GPA2 (Guanine nucleotide-binding protein alpha-2 subunit), Saccharomyces cerevisiae [P10823]

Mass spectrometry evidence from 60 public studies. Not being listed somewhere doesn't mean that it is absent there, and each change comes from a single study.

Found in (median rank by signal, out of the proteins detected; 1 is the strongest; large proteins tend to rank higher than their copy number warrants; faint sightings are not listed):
• meiotic cells [#750 of 2600 (1 study)]
• colonies [#1200 of 2500 (1 study)]
• cultured cells [#1600 of 3600 (50 studies, middle half 1200 to 2100)]

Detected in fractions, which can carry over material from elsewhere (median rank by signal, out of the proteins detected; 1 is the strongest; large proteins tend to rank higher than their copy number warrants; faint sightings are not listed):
• cultured cells, ER membranes, Rtn1 immunoisolation [#330 of 2300 (1 study)]
• cultured cells, ER membranes, Elo3 immunoisolation [#420 of 2100 (1 study)]
• cultured cells, vacuolar membrane [#750 of 2600 (1 study)]
• cultured cells, mitochondria [#860 of 3500 (2 studies, 600 to 1100)]
• cultured cells, insoluble fraction [#920 of 3200 (1 study)]

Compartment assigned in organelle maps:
• plasma membrane [yeast cells]

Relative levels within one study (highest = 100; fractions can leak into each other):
• fractions of cultured cells: ER membranes, Rtn1 immunoisolation 100, carbonate-washed membranes 77, crude membranes 40, whole 26

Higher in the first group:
• tunicamycin (4 h) vs untreated — wild-type Saccharomyces cerevisiae cells grown in SCD medium — 2.6× (n=4)
• tunicamycin (4 h) vs untreated, in rpn4 deletion cells — wild-type Saccharomyces cerevisiae cells grown in SCD medium — 2.1× (n=4)
• 42 °C for 30 min vs 25 °C — Saccharomyces cerevisiae cultures (total lysate) — 6.3× (n=3)
• 42 °C for 60 min vs 25 °C, Hsf1-depleted Msn2/4-deleted cells — Saccharomyces cerevisiae cells — 2.6× (n=3)
• 37 °C for 60 min vs 25 °C, Hsf1-depleted Msn2/4-deleted cells — Saccharomyces cerevisiae cells — 2.9× (n=3)
• 10 h vs 0 h in sporulation medium — diploid SK1 budding yeast cells — 2× (n=3)
• 2 h glycerol at 37°C vs glucose, wild type — Saccharomyces cerevisiae BY4741 cells — 2× (n=4)
• 8 mM DTT (2 h) vs untreated — whole-cell homogenate of Saccharomyces cerevisiae (strain SSY122) cells grown in SCD medium — 2.2× (n=3)
• 2 ug/ml tunicamycin (3 h) vs untreated — whole-cell homogenate of Saccharomyces cerevisiae (strain SSY122) cells grown in SCD medium — 2.7× (n=3)
• ethanol vs glucose as carbon source, wild type — Saccharomyces cerevisiae cells — 4.8× (n=4)
• glucose starvation in SC medium for 20 h vs exponential growth in glucose medium — haploid Saccharomyces cerevisiae cells grown in SCD medium — 1.7× (n=4)

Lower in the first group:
• nitrogen limitation (C/N 30) vs carbon limitation — Saccharomyces cerevisiae chemostat cultures at dilution rate 0.2 per hour — 1.5× (n=2)
• nitrogen limitation (C/N 50) vs carbon limitation — Saccharomyces cerevisiae chemostat cultures at dilution rate 0.2 per hour — 1.6× (n=2)
• 2 h recovery vs YPE growth, wild type — Saccharomyces cerevisiae cells — 1.7× (n=3)
• pho81 deletion vs wild type, both under phosphate starvation — Saccharomyces cerevisiae W303-derived yeast cells — 1.8× (n=3)
• atg13 pho81 double deletion vs wild type, both under phosphate starvation — Saccharomyces cerevisiae W303-derived yeast cells — 1.7× (n=3)
• atg13 deletion vs wild type, both under nitrogen starvation — Saccharomyces cerevisiae W303-derived yeast cells — 1.7× (n=3)

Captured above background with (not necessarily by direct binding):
• V5-Pdr3 pull-down vs untagged control, both under import stress — anti-V5 pull-downs of V5-Pdr3 from W303 yeast cells vs anti-V5 pull-downs from W303 yeast cells (no V5 tag control) — 2.5× (n=2)

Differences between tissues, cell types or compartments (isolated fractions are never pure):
• Elo3-isolated ER membranes vs whole cell lysate — Saccharomyces cerevisiae cells expressing Elo3 bait grown in SCD complete medium — 5× higher (n=3)
• Rtn1-isolated ER membranes vs whole cell lysate — Saccharomyces cerevisiae cells expressing Rtn1 bait grown in SCD complete medium — 5.9× higher (n=3)

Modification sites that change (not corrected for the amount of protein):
• S113 phosphorylation (P10823): nitrogen starvation vs exponential growth, wild type — Saccharomyces cerevisiae wild-type cells grown in synthetic dextrose complete medium — 1.8× higher (n=6)
• S116 phosphorylation (P10823): nitrogen starvation vs exponential growth, wild type — Saccharomyces cerevisiae wild-type cells grown in synthetic dextrose complete medium — 1.5× higher (n=6)
• S119 phosphorylation (P10823): 8 days of starvation vs exponential growth, both untreated — Saccharomyces cerevisiae cells grown in SD medium — 49× higher (n=3)
• S23 phosphorylation (P10823): starvation vs exponential growth — Saccharomyces cerevisiae BY4741 cells — quantified only in Exponential (n=2)
• S445 phosphorylation (P10823): rapamycin for 1 h vs untreated, in npr1 deletion cells — Saccharomyces cerevisiae cells grown in synthetic dextrose complete medium — 2.6× higher (n=3)
• S80 phosphorylation (P10823): nitrogen starvation vs exponential growth, wild type — Saccharomyces cerevisiae wild-type cells grown in synthetic dextrose complete medium — 4.1× higher (n=6)
• T13 phosphorylation (P10823): 8 days of starvation vs exponential growth, both untreated — Saccharomyces cerevisiae cells grown in SD medium — quantified only in day 8 untreated (n=3)
• T13 phosphorylation (P10823): nitrogen starvation vs exponential growth, wild type — Saccharomyces cerevisiae wild-type cells grown in synthetic dextrose complete medium — 1.8× higher (n=6)